Equus caballus TACC2 (Uncharacterized protein) [ENSECAP00000016196]

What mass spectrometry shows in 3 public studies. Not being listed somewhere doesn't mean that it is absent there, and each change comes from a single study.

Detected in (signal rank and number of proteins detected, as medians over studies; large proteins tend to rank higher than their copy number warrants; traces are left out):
  right ventricle  no. 900 of 4600 (1 study)
  left atrium  no. 1100 of 3100 (3 studies, 960 to 1800)
  left ventricle  no. 1300 of 3600 (2 studies, 900 to 1700)
  right atrium  no. 1400 of 3900 (2 studies, 940 to 1900)